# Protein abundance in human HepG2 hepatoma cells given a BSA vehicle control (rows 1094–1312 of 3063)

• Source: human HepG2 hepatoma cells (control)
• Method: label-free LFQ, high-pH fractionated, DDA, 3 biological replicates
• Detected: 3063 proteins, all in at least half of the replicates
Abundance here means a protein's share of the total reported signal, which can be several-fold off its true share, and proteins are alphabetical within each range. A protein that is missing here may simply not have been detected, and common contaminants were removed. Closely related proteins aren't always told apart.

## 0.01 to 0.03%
Golgi resident protein GCP60 (ACBD3); Cytoplasmic aconitate hydratase (ACO1); Peroxisomal acyl-coenzyme A oxidase 1 (ACOX1); Alpha-centractin (ACTR1A); Adenosine kinase (ADK); ADP-ribosylhydrolase ARH3 (ADPRS); Adenylosuccinate synthetase isozyme 2 (ADSS2); A-kinase anchor protein 1, mitochondrial (AKAP1); Aldehyde dehydrogenase family 16 member A1 (ALDH16A1); Acidic leucine-rich nuclear phosphoprotein 32 family member B (ANP32B); Annexin A3 (ANXA3); Asialoglycoprotein receptor 1 (ASGR1); Sodium/potassium-transporting ATPase subunit beta-1 (ATP1B1); ATP synthase F(0) complex subunit e, mitochondrial (ATP5ME); Basal cell adhesion molecule (BCAM); Pre-mRNA-splicing factor SPF27 (BCAS2).
Bleomycin hydrolase (BLMH); eIF5-mimic protein 1 (BZW2); F-actin-capping protein subunit alpha-2 (CAPZA2); Probable cysteine--tRNA ligase, mitochondrial (CARS2); Caveolae-associated protein 2 (CAVIN2); CD2-associated protein (CD2AP); Cyclin-dependent kinase 1 (CDK1); Cyclin-dependent kinase 12 (CDK12); Charged multivesicular body protein 4a (CHMP4A); Charged multivesicular body protein 4b (CHMP4B); Citron Rho-interacting kinase (CIT); Creatine kinase B-type (CKB); ATP-dependent clpX-like chaperone, mitochondrial (CLPX); Oxygen-dependent coproporphyrinogen-III oxidase, mitochondrial (CPOX); Serine/threonine-protein phosphatase CPPED1 (CPPED1); Carbamoyl-phosphate synthase [ammonia], mitochondrial (CPS1).
Cleavage and polyadenylation specificity factor subunit 1 (CPSF1); Cleavage and polyadenylation specificity factor subunit 6 (CPSF6); Probable serine carboxypeptidase CPVL (CPVL); Carnitine O-acetyltransferase (CRAT); Crk-like protein (CRKL); Crooked neck-like protein 1 (CRNKL1); Cleavage stimulation factor subunit 2 (CSTF2); CTP synthase 1 (CTPS1); Dipeptidyl peptidase 1 (CTSC); Cullin-1 (CUL1); Cullin-3 (CUL3); Coxsackievirus and adenovirus receptor (CXADR); Cytochrome b5 (CYB5A); Cytoplasmic FMR1-interacting protein 1 (CYFIP1); Lanosterol 14-alpha demethylase (CYP51A1); Dolichyl-diphosphooligosaccharide--protein glycosyltransferase subunit DAD1 (DAD1).
dCTP pyrophosphatase 1 (DCTPP1); N(G),N(G)-dimethylarginine dimethylaminohydrolase 1 (DDAH1); DDRGK domain-containing protein 1 (DDRGK1); ATP-dependent RNA helicase DDX54 (DDX54); DNA fragmentation factor subunit alpha (DFFA); Protein diaphanous homolog 1 (DIAPH1); Exosome complex exonuclease RRP44 (DIS3); DnaJ homolog subfamily C member 3 (DNAJC3); Dolichol-phosphate mannosyltransferase subunit 1 (DPM1); Ethylmalonyl-CoA decarboxylase (ECHDC1); Endothelial differentiation-related factor 1 (EDF1); EH domain-containing protein 1 (EHD1); Eukaryotic translation initiation factor 3 subunit K (EIF3K); Elongator complex protein 1 (ELP1); Epiplakin (EPPK1); Epidermal growth factor receptor kinase substrate 8-like protein 2 (EPS8L2).
GTPase Era, mitochondrial (ERAL1); Endoplasmic reticulum metallopeptidase 1 (ERMP1); Exosome complex component 10 (EXOSC10); Exosome complex component MTR3 (EXOSC6); Protein FAM98B (FAM98B); FERM, ARHGEF and pleckstrin domain-containing protein 1 (FARP1); UDP-glucose 4-epimerase (GALE); Polypeptide N-acetylgalactosaminyltransferase 2 (GALNT2); Elongation factor G, mitochondrial (GFM1); GDP-L-fucose synthase (GFUS); N-acetylglucosamine-6-sulfatase (GNS); COP9 signalosome complex subunit 1 (GPS1); Growth factor receptor-bound protein 2 (GRB2); Glutamate-rich WD repeat-containing protein 1 (GRWD1); Glutathione S-transferase kappa 1 (GSTK1); Glutathione S-transferase Mu 3 (GSTM3).
GTP-binding protein 4 (GTPBP4); Histone H1.4 (H1-4/H1-3/H1-6/…); HBS1-like protein (HBS1L); Histone deacetylase 2 (HDAC2); HEAT repeat-containing protein 1 (HEATR1); Heme-binding protein 2 (HEBP2); Protein HEXIM1 (HEXIM1); 3-hydroxyisobutyryl-CoA hydrolase, mitochondrial (HIBCH); Heme oxygenase 1 (HMOX1); Very-long-chain 3-oxoacyl-CoA reductase (HSD17B12); Isocitrate dehydrogenase [NAD] subunit alpha, mitochondrial (IDH3A); Insulin-like growth factor-binding protein 1 (IGFBP1); Protein Red (IK); Isochorismatase domain-containing protein 1 (ISOC1); Jupiter microtubule associated homolog 1 (JPT1); KH domain-containing, RNA-binding, signal transduction-associated protein 1 (KHDRBS1).
DNA ligase 1 (LIG1); LIM domain and actin-binding protein 1 (LIMA1); Lipopolysaccharide-responsive and beige-like anchor protein (LRBA); U6 snRNA-associated Sm-like protein LSm6 (LSM6); Lanosterol synthase (LSS); Putative RNA-binding protein Luc7-like 2 (LUC7L2); Luc7-like protein 3 (LUC7L3); Acyl-protein thioesterase 1 (LYPLA1); Amine oxidase [flavin-containing] B (MAOB); Dual specificity mitogen-activated protein kinase kinase 2 (MAP2K2); NAD-dependent malic enzyme, mitochondrial (ME2); Double-strand break repair protein MRE11 (MRE11); Large ribosomal subunit protein uL13m (MRPL13); Large ribosomal subunit protein mL38 (MRPL38); Large ribosomal subunit protein mL62 (MRPL58); Large ribosomal subunit protein bL9m (MRPL9).
Diphosphomevalonate decarboxylase (MVD); Major vault protein (MVP); Myeloid-derived growth factor (MYDGF); Condensin complex subunit 1 (NCAPD2); Protein NDRG1 (NDRG1); NADH dehydrogenase [ubiquinone] 1 alpha subcomplex subunit 5 (NDUFA5); NADH dehydrogenase [ubiquinone] 1 alpha subcomplex subunit 9, mitochondrial (NDUFA9); NADH dehydrogenase [ubiquinone] 1 beta subcomplex subunit 10 (NDUFB10); NADH dehydrogenase [ubiquinone] 1 beta subcomplex subunit 4 (NDUFB4); NADH dehydrogenase [ubiquinone] iron-sulfur protein 3, mitochondrial (NDUFS3); NADH dehydrogenase [ubiquinone] flavoprotein 1, mitochondrial (NDUFV1); Ubiquitin-like protein NEDD8 (NEDD8); Negative elongation factor B (NELFB); MKI67 FHA domain-interacting nucleolar phosphoprotein (NIFK); NAD(P) transhydrogenase, mitochondrial (NNT); Nuclear protein localization protein 4 homolog (NPLOC4).
Nucleobindin-2 (NUCB2); FMR1-interacting protein NUFIP2 (NUFIP2); Nuclear pore complex protein Nup50 (NUP50); 5-oxoprolinase (OPLAH); Serine/threonine-protein kinase OSR1 (OXSR1); Mitochondrial import inner membrane translocase subunit TIM16 (PAM16); Poly(A) polymerase alpha (PAPOLA); PEST proteolytic signal-containing nuclear protein (PCNP); Prenylcysteine oxidase 1 (PCYOX1); Programmed cell death protein 4 (PDCD4); Programmed cell death protein 6 (PDCD6); Pyruvate dehydrogenase protein X component, mitochondrial (PDHX); Proline-, glutamic acid- and leucine-rich protein 1 (PELP1); Prefoldin subunit 1 (PFDN1); Prefoldin subunit 4 (PFDN4); Phytanoyl-CoA hydroxylase-interacting protein-like (PHYHIPL).
Pyruvate kinase PKLR (PKLR); Plakophilin-2 (PKP2); Mitochondrial-processing peptidase subunit alpha (PMPCA); DNA-directed RNA polymerase II subunit RPB2 (POLR2B); Serine/threonine-protein phosphatase PP1-beta catalytic subunit (PPP1CB); cAMP-dependent protein kinase type II-alpha regulatory subunit (PRKAR2A); Phosphoribosyl pyrophosphate synthase-associated protein 1 (PRPSAP1); Proteasome subunit beta type-4 (PSMB4); Proteasome subunit beta type-7 (PSMB7); Pseudouridylate synthase 1 homolog (PUS1); Ras-related protein Rab-6A (RAB6A); Rab GTPase-binding effector protein 1 (RABEP1); Ran-binding protein 3 (RANBP3); RNA-binding protein 12 (RBM12); Regulator of chromosome condensation (RCC1); Protein RCC2 (RCC2).
Replication factor C subunit 2 (RFC2); Replication factor C subunit 4 (RFC4); Large ribosomal subunit protein uL13 (RPL13A/RPL13AP3); Large ribosomal subunit protein eL20 (RPL18A); Large ribosomal subunit protein eL30 (RPL30); Small ribosomal subunit protein eS26 (RPS26/RPS26P11); Ribosome biogenesis regulatory protein homolog (RRS1); Protein S100-A13 (S100A13); SUMO-activating enzyme subunit 1 (SAE1); Serine--tRNA ligase, mitochondrial (SARS2); Stearoyl-CoA desaturase (SCD); Sec1 family domain-containing protein 1 (SCFD1); Protein scribble homolog (SCRIB); Protein transport protein Sec16A (SEC16A); Septin-2 (SEPTIN2); Alpha-1-antichymotrypsin (SERPINA3).
Serpin B6 (SERPINB6); Splicing factor 1 (SF1); Endophilin-B1 (SH3GLB1); Serine hydroxymethyltransferase, cytosolic (SHMT1); Shootin-1 (SHTN1); Neutral amino acid transporter B(0) (SLC1A5); SWI/SNF-related matrix-associated actin-dependent regulator of chromatin subfamily A member 5 (SMARCA5); SWI/SNF complex subunit SMARCC2 (SMARCC2); Proto-oncogene tyrosine-protein kinase Src (SRC); Spermidine synthase (SRM); Signal recognition particle subunit SRP54 (SRP54); Serine/arginine-rich splicing factor 10 (SRSF10); Serine/arginine-rich splicing factor 9 (SRSF9); Signal transducer and activator of transcription 1-alpha/beta (STAT1); Stromal interaction molecule 1 (STIM1); Threonine--tRNA ligase, mitochondrial (TARS2).
Transducin beta-like protein 2 (TBL2); Thimet oligopeptidase (THOP1); Tight junction protein 1 (TJP1); Thiol S-methyltransferase TMT1A (TMT1A); Thioredoxin-related transmembrane protein 1 (TMX1); Tripeptidyl-peptidase 2 (TPP2); tRNA methyltransferase 10 homolog C (TRMT10C); Tetratricopeptide repeat protein 1 (TTC1); Tubulin beta-3 chain (TUBB3); U2 snRNP-associated SURP motif-containing protein (U2SURP); Ubiquitin-like modifier-activating enzyme 6 (UBA6); Ubiquitin-conjugating enzyme E2 K (UBE2K); UBX domain-containing protein 1 (UBXN1); UBX domain-containing protein 7 (UBXN7); E3 UFM1-protein ligase 1 (UFL1); E3 ubiquitin-protein ligase UHRF1 (UHRF1).
Uridine 5'-monophosphate synthase (UMPS); Ubiquitin carboxyl-terminal hydrolase 9X (USP9X); U3 small nucleolar RNA-associated protein 14 homolog A (UTP14A); von Willebrand factor A domain-containing protein 8 (VWA8); Tryptophan--tRNA ligase, cytoplasmic (WARS1); Exportin-7 (XPO7); YLP motif-containing protein 1 (YLPM1); 3'-5' RNA helicase YTHDC2 (YTHDC2); Zinc finger RNA-binding protein (ZFR); BUB3-interacting and GLEBS motif-containing protein ZNF207 (ZNF207); Zinc finger protein 638 (ZNF638).